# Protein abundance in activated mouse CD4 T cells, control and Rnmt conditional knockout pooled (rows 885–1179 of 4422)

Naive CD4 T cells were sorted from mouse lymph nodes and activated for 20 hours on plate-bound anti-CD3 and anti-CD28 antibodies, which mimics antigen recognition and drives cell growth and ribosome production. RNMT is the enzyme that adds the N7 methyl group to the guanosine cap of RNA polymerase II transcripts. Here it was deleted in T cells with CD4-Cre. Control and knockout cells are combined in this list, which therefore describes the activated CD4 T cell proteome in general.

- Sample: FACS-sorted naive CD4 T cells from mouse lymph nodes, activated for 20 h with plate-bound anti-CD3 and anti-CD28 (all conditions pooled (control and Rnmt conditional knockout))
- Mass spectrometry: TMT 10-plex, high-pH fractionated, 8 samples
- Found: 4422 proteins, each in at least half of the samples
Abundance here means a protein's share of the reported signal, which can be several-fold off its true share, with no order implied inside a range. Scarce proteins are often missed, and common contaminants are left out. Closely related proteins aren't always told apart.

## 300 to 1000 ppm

| Gene | Protein name |
| --- | --- |
| Atp6v1b2 | V-type proton ATPase subunit B, brain isoform |
| Prkcq | Protein kinase C theta type |
| Rpl30 | Large ribosomal subunit protein eL30 |
| Sec11a | Signal peptidase complex catalytic subunit SEC11A |

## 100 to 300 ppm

| Gene | Name |
| --- | --- |
| Aatf | Protein AATF |
| Abcf2 | ATP-binding cassette sub-family F member 2 |
| Acad9 | Complex I assembly factor ACAD9, mitochondrial |
| Acadvl | Very long-chain specific acyl-CoA dehydrogenase, mitochondrial |
| Acap1 | Arf-GAP with coiled-coil, ANK repeat and PH domain-containing protein 1 |
| Aco1 | Cytoplasmic aconitate hydratase |
| Acot2 | Acyl-coenzyme A thioesterase 2, mitochondrial |
| Acss2 | Acetyl-coenzyme A synthetase, cytoplasmic |
| Adam10 | Disintegrin and metalloproteinase domain-containing protein 10 |
| Adprh | ADP-ribosylhydrolase ARH1 |
| Akap13 | A-kinase anchor protein 13 |
| Akap8 | A-kinase anchor protein 8 |
| Ap1g1 | AP-1 complex subunit gamma-1 |
| Api5 | Apoptosis inhibitor 5 |
| Appl1 | DCC-interacting protein 13-alpha |
| Arfgef2 | Brefeldin A-inhibited guanine nucleotide-exchange protein 2 |
| Arglu1 | Arginine and glutamate-rich protein 1 |
| Arhgap1 | Rho GTPase-activating protein 1 |
| Arhgap17 | Rho GTPase-activating protein 17 |
| Arhgap25 | Rho GTPase-activating protein 25 |
| Arhgdib | Rho GDP-dissociation inhibitor 2 |
| Arid1a | AT-rich interactive domain-containing protein 1A |
| Atad2 | ATPase family AAA domain-containing protein 2 |
| Atxn10 | Ataxin-10 |
| Bach2 | Transcription regulator protein BACH2 |
| Bin1 | Myc box-dependent-interacting protein 1 |
| Bop1 | Ribosome biogenesis protein BOP1 |
| Brd3 | Bromodomain-containing protein 3 |
| Carmil2 | Capping protein, Arp2/3 and myosin-I linker protein 2 |
| Cat | Catalase |
| Cbl | E3 ubiquitin-protein ligase CBL |
| Ccdc124 | Coiled-coil domain-containing protein 124 |
| Ccdc22 | Coiled-coil domain-containing protein 22 |
| Cd2bp2 | CD2 antigen cytoplasmic tail-binding protein 2 |
| Cd4 | T-cell surface glycoprotein CD4 |
| Cdc40 | Pre-mRNA-processing factor 17 |
| Celf2 | CUGBP Elav-like family member 2 |
| Clasp1 | CLIP-associating protein 1 |
| Clic1 | Chloride intracellular channel protein 1 |
| Cmpk2 | UMP-CMP kinase 2, mitochondrial |
| Cmtr1 | Cap-specific mRNA (nucleoside-2'-O-)-methyltransferase 1 |
| Cnbp | CCHC-type zinc finger nucleic acid binding protein |
| Cog3 | Conserved oligomeric Golgi complex subunit 3 |
| Copg2 | Coatomer subunit gamma-2 |
| Cops4 | COP9 signalosome complex subunit 4 |
| Cpsf3 | Cleavage and polyadenylation specificity factor subunit 3 |
| Crnkl1 | Crooked neck-like protein 1 |
| Ctdp1 | RNA polymerase II subunit A C-terminal domain phosphatase |
| Ctu2 | Cytoplasmic tRNA 2-thiolation protein 2 |
| Cul1 | Cullin-1 |
| Cul2 | Cullin-2 |
| Cul5 | Cullin-5 |
| Dad1 | Dolichyl-diphosphooligosaccharide--protein glycosyltransferase subunit DAD1 |
| Dctn2 | Dynactin subunit 2 |
| Ddost | Dolichyl-diphosphooligosaccharide--protein glycosyltransferase 48 kDa subunit |
| Ddx49 | Probable ATP-dependent RNA helicase DDX49 |
| Ddx6 | Probable ATP-dependent RNA helicase DDX6 |
| Dhx29 | ATP-dependent RNA helicase DHX29 |
| Dido1 | Death-inducer obliterator 1 |
| Dnaja2 | DnaJ homolog subfamily A member 2 |
| Dnajc3 | DnaJ homolog subfamily C member 3 |
| Dnpep | Aspartyl aminopeptidase |
| Dnttip2 | Deoxynucleotidyltransferase terminal-interacting protein 2 |
| Dpf2 | Zinc finger protein ubi-d4 |
| Dpm1 | Dolichol-phosphate mannosyltransferase subunit 1 |
| Drg1 | Developmentally-regulated GTP-binding protein 1 |
| Drg2 | Developmentally-regulated GTP-binding protein 2 |
| Echs1 | Enoyl-CoA hydratase, mitochondrial |
| Eif2b4 | Translation initiation factor eIF2B subunit delta |
| Eif3h | Eukaryotic translation initiation factor 3 subunit H |
| Eif3i | Eukaryotic translation initiation factor 3 subunit I |
| Eif4e | Eukaryotic translation initiation factor 4E |
| Emc2 | ER membrane protein complex subunit 2 |
| Emg1 | Ribosomal RNA small subunit methyltransferase NEP1 |
| Eml4 | Echinoderm microtubule-associated protein-like 4 |
| Erp44 | Endoplasmic reticulum resident protein 44 |
| Evl | Ena/VASP-like protein |
| Exoc4 | Exocyst complex component 4 |
| Exosc2 | Exosome complex component RRP4 |
| Faf2 | FAS-associated factor 2 |
| Fam98b | Protein FAM98B |
| Far1 | Fatty acyl-CoA reductase 1 |
| Fbl | rRNA 2'-O-methyltransferase fibrillarin |
| Fbxw11 | F-box/WD repeat-containing protein 11 |
| Fkbp15 | FK506-binding protein 15 |
| Fxr1 | RNA-binding protein FXR1 |
| G3bp2 | Ras GTPase-activating protein-binding protein 2 |
| Gatad2a | Transcriptional repressor p66 alpha |
| Gfm1 | Elongation factor G, mitochondrial |
| Gfus | GDP-L-fucose synthase |
| Gimap1 | GTPase IMAP family member 1 |
| Gnb2 | Guanine nucleotide-binding protein G(I)/G(S)/G(T) subunit beta-2 |
| Gps1 | COP9 signalosome complex subunit 1 |
| Grb2 | Growth factor receptor-bound protein 2 |
| Gspt1 | Eukaryotic peptide chain release factor GTP-binding subunit ERF3A |
| Gtpbp1 | GTP-binding protein 1 |
| Gusb | Beta-glucuronidase |
| Gvin1 | Interferon-induced very large GTPase 1 |
| H2-Q7/H2-Q9 | H-2 class I histocompatibility antigen, Q7 alpha chain |
| Hcfc1 | Host cell factor 1 |
| Hells | Lymphocyte-specific helicase |
| Herc4 | Probable E3 ubiquitin-protein ligase HERC4 |
| Hmgb2/Hmgb1 | High mobility group protein B2 |
| Hmgcr | 3-hydroxy-3-methylglutaryl-coenzyme A reductase |
| Hmgcs1 | Hydroxymethylglutaryl-CoA synthase, cytoplasmic |
| Hnrnpab | Heterogeneous nuclear ribonucleoprotein A/B |
| Hnrnpd | Heterogeneous nuclear ribonucleoprotein D0 |
| Hnrnph1 | Heterogeneous nuclear ribonucleoprotein H |
| Hpcal1/Hpca | Hippocalcin-like protein 1 |
| Hpf1 | Histone PARylation factor 1 |
| Hsd17b10 | 3-hydroxyacyl-CoA dehydrogenase type-2 |
| Hsd17b12 | Very-long-chain 3-oxoacyl-CoA reductase |
| Hspa1a/Hspa1b/Hspa1l | Heat shock 70 kDa protein 1A |
| Idh3g | Isocitrate dehydrogenase [NAD] subunit gamma 1, mitochondrial |
| Ik | Protein Red |
| Ikzf1 | DNA-binding protein Ikaros |
| Irgm1 | Immunity-related GTPase family M protein 1 |
| Itpr1 | Inositol 1,4,5-trisphosphate-gated calcium channel ITPR1 |
| Kpna6 | Importin subunit alpha-7 |
| Larp4 | La-related protein 4 |
| Lck | Proto-oncogene tyrosine-protein kinase LCK |
| Lig1 | DNA ligase 1 |
| Lig3 | DNA ligase 3 |
| Limd2 | LIM domain-containing protein 2 |
| Lman1 | Protein ERGIC-53 |
| Lman2 | Vesicular integral-membrane protein VIP36 |
| Lrba | Lipopolysaccharide-responsive and beige-like anchor protein |
| Lrrc40 | Leucine-rich repeat-containing protein 40 |
| Lrrfip1 | Leucine-rich repeat flightless-interacting protein 1 |
| Magt1 | Dolichyl-diphosphooligosaccharide--protein glycosyltransferase subunit MAGT1 |
| Map1s | Microtubule-associated protein 1S |
| Map4k4 | Mitogen-activated protein kinase kinase kinase kinase 4 |
| Mecp2 | Methyl-CpG-binding protein 2 |
| Metap1 | Methionine aminopeptidase 1 |
| Mettl13 | eEF1A lysine and N-terminal methyltransferase |
| Mical1 | [F-actin]-monooxygenase MICAL1 |
| Mlf2 | Myeloid leukemia factor 2 |
| Mms19 | MMS19 nucleotide excision repair protein homolog |
| Morc3 | MORC family CW-type zinc finger protein 3 |
| Mov10 | Putative helicase MOV-10 |
| Mrpl45 | Large ribosomal subunit protein mL45 |
| Mrps22 | Small ribosomal subunit protein mS22 |
| Mrps9 | Small ribosomal subunit protein uS9m |
| Mtdh | Protein LYRIC |
| Mtor | Serine/threonine-protein kinase mTOR |
| Mtr | Methionine synthase |
| Mtx1 | Metaxin-1 |
| Myl6 | Myosin light polypeptide 6 |
| Nampt | Nicotinamide phosphoribosyltransferase |
| Ncor1 | Nuclear receptor corepressor 1 |
| Ndufs3 | NADH dehydrogenase [ubiquinone] iron-sulfur protein 3, mitochondrial |
| Nfatc1 | Nuclear factor of activated T-cells, cytoplasmic 1 |
| Nherf1 | Na(+)/H(+) exchange regulatory cofactor NHE-RF1 |
| Nifk | MKI67 FHA domain-interacting nucleolar phosphoprotein |
| Nmi | N-myc-interactor |
| Nol10 | Nucleolar protein 10 |
| Nop14 | Nucleolar protein 14 |
| Nop16 | Nucleolar protein 16 |
| Nsun5 | 28S rRNA (cytosine-C(5))-methyltransferase |
| Nt5c | 5'(3')-deoxyribonucleotidase, cytosolic type |
| Nup214 | Nuclear pore complex protein Nup214 |
| Nup85 | Nuclear pore complex protein Nup85 |
| Oat | Ornithine aminotransferase, mitochondrial |
| Osgep | tRNA N6-adenosine threonylcarbamoyltransferase |
| Oxsr1 | Serine/threonine-protein kinase OSR1 |
| Pacs1 | Phosphofurin acidic cluster sorting protein 1 |
| Pacsin1 | Protein kinase C and casein kinase substrate in neurons protein 1 |
| Pafah1b1 | Platelet-activating factor acetylhydrolase IB subunit beta |
| Pdcd10 | Programmed cell death protein 10 |
| Pdhb | Pyruvate dehydrogenase E1 component subunit beta, mitochondrial |
| Pdlim5 | PDZ and LIM domain protein 5 |
| Pds5b | Sister chromatid cohesion protein PDS5 homolog B |
| Pes1 | Pescadillo homolog |
| Pgk1/Pgk2 | Phosphoglycerate kinase 1 |
| Pgm1 | Phosphoglucomutase-1 |
| Pgm2 | Phosphopentomutase |
| Pi4ka | Phosphatidylinositol 4-kinase alpha |
| Pik3cd | Phosphatidylinositol 4,5-bisphosphate 3-kinase catalytic subunit delta isoform |
| Pitrm1 | Presequence protease, mitochondrial |
| Polr2e | DNA-directed RNA polymerases I, II, and III subunit RPABC1 |
| Por | NADPH--cytochrome P450 reductase |
| Ppib | Peptidyl-prolyl cis-trans isomerase B |
| Ppm1g | Protein phosphatase 1G |
| Ppp1r12a | Protein phosphatase 1 regulatory subunit 12A |
| Ppp1r9b | Neurabin-2 |
| Ppp2r2a | Serine/threonine-protein phosphatase 2A 55 kDa regulatory subunit B alpha isoform |
| Ppp6c | Serine/threonine-protein phosphatase 6 catalytic subunit |
| Prkcd | Protein kinase C delta type |
| Prmt5 | Protein arginine N-methyltransferase 5 |
| Psma7 | Proteasome subunit alpha type-7 |
| Psmd13 | 26S proteasome non-ATPase regulatory subunit 13 |
| Psmd4 | 26S proteasome non-ATPase regulatory subunit 4 |
| Psmd8 | 26S proteasome non-ATPase regulatory subunit 8 |
| Ptcd3 | Small ribosomal subunit protein mS39 |
| Ptpn1 | Tyrosine-protein phosphatase non-receptor type 1 |
| Pum3 | Pumilio homolog 3 |
| Pus7l | Pseudouridylate synthase PUS7L |
| Pyhin1/Ifi214 | Pyrin and HIN domain-containing protein 1 |
| Rab14 | Ras-related protein Rab-14 |
| Rab21 | Ras-related protein Rab-21 |
| Rab2a/Rab2b | Ras-related protein Rab-2A |
| Rab5a | Ras-related protein Rab-5A |
| Rabggta | Geranylgeranyl transferase type-2 subunit alpha |
| Ralgapa1 | Ral GTPase-activating protein subunit alpha-1 |
| Rars2 | Probable arginine--tRNA ligase, mitochondrial |
| Rassf2 | Ras association domain-containing protein 2 |
| Rbbp6 | E3 ubiquitin-protein ligase RBBP6 |
| Rbck1 | RanBP-type and C3HC4-type zinc finger-containing protein 1 |
| Rbm5 | RNA-binding protein 5 |
| Rbm8a | RNA-binding protein 8A |
| Rfc2 | Replication factor C subunit 2 |
| Rhog | Rho-related GTP-binding protein RhoG |
| Rigi | Antiviral innate immune response receptor RIG-I |
| Riox2 | Ribosomal oxygenase 2 |
| Rnh1 | Ribonuclease inhibitor |
| Rnpep | Aminopeptidase B |
| Rnps1 | RNA-binding protein with serine-rich domain 1 |
| Rpap3 | RNA polymerase II-associated protein 3 |
| Rpl11 | Large ribosomal subunit protein uL5 |
| Rpl17 | Large ribosomal subunit protein uL22 |
| Rpl22 | Large ribosomal subunit protein eL22 |
| Rpl24 | Large ribosomal subunit protein eL24 |
| Rps10 | Small ribosomal subunit protein eS10 |
| Rps19 | Small ribosomal subunit protein eS19 |
| Rps21 | Small ribosomal subunit protein eS21 |
| Rps26 | Small ribosomal subunit protein eS26 |
| Rrm1 | Ribonucleoside-diphosphate reductase large subunit |
| Rrp1b | Ribosomal RNA processing protein 1 homolog B |
| RtcA | RNA 3'-terminal phosphate cyclase |
| Sdhb | Succinate dehydrogenase [ubiquinone] iron-sulfur subunit, mitochondrial |
| Sec23a | Protein transport protein Sec23A |
| Setx | Probable helicase senataxin |
| Sf1 | Splicing factor 1 |
| Sfxn3 | Sideroflexin-3 |
| Sh2d2a | SH2 domain-containing protein 2A |
| Sh3bp1 | SH3 domain-binding protein 1 |
| Slk | STE20-like serine/threonine-protein kinase |
| Slx9 | Ribosome biogenesis protein SLX9 homolog |
| Smarcb1 | SWI/SNF-related matrix-associated actin-dependent regulator of chromatin subfamily B member 1 |
| Smarcd2 | SWI/SNF-related matrix-associated actin-dependent regulator of chromatin subfamily D member 2 |
| Smc4 | Structural maintenance of chromosomes protein 4 |
| Snip1 | Smad nuclear-interacting protein 1 |
| Snrnp40 | U5 small nuclear ribonucleoprotein 40 kDa protein |
| Spr | Sepiapterin reductase |
| Srp54 | Signal recognition particle subunit SRP54 |
| Srpra | Signal recognition particle receptor subunit alpha |
| Stim2 | Stromal interaction molecule 2 |
| Stk24 | Serine/threonine-protein kinase 24 |
| Strn | Striatin |
| Stt3a | Dolichyl-diphosphooligosaccharide--protein glycosyltransferase subunit STT3A |
| Sympk | Symplekin |
| Tars2 | Threonine--tRNA ligase, mitochondrial |
| Tbc1d1 | TBC1 domain family member 1 |
| Tbc1d15 | TBC1 domain family member 15 |
| Tbcd | Tubulin-specific chaperone D |
| Tecpr1 | Tectonin beta-propeller repeat-containing protein 1 |
| Tex10 | Testis-expressed protein 10 |
| Themis | Protein THEMIS |
| Tmed9/Tmed4 | Transmembrane emp24 domain-containing protein 9 |
| Tmem43 | Transmembrane protein 43 |
| Tor1aip1 | Torsin-1A-interacting protein 1 |
| Trim32 | E3 ubiquitin-protein ligase TRIM32 |
| Trnt1 | CCA tRNA nucleotidyltransferase 1, mitochondrial |
| Txnrd1 | Thioredoxin reductase 1, cytoplasmic |
| U2surp | U2 snRNP-associated SURP motif-containing protein |
| Uba2 | SUMO-activating enzyme subunit 2 |
| Uba6 | Ubiquitin-like modifier-activating enzyme 6 |
| Ubash3a | Ubiquitin-associated and SH3 domain-containing protein A |
| Ube2m | NEDD8-conjugating enzyme Ubc12 |
| Ube2v1 | Ubiquitin-conjugating enzyme E2 variant 1 |
| Ube4b | Ubiquitin conjugation factor E4 B |
| Uso1 | General vesicular transport factor p115 |
| Usp15 | Ubiquitin carboxyl-terminal hydrolase 15 |
| Usp25 | Ubiquitin carboxyl-terminal hydrolase 25 |
| Utp6 | U3 small nucleolar RNA-associated protein 6 homolog |
| Vcpip1 | Deubiquitinating protein VCPIP1 |
| Washc5 | WASH complex subunit 5 |
| Wdr18 | WD repeat-containing protein 18 |
| Wdr26 | WD repeat-containing protein 26 |
| Wdr4 | tRNA (guanine-N(7)-)-methyltransferase non-catalytic subunit WDR4 |
| Wnk1 | Serine/threonine-protein kinase WNK1 |
| Xpo4 | Exportin-4 |
| Xpo6 | Exportin-6 |
| Xrn1 | 5'-3' exoribonuclease 1 |
| Yars1 | Tyrosine--tRNA ligase, cytoplasmic |
| Yars2 | Tyrosine--tRNA ligase, mitochondrial |
| Zc3h13 | Zinc finger CCCH domain-containing protein 13 |
| Zfr | Zinc finger RNA-binding protein |
| Znf598 | E3 ubiquitin-protein ligase ZNF598 |
| Znf638 | Zinc finger protein 638 |
| Zranb2 | Zinc finger Ran-binding domain-containing protein 2 |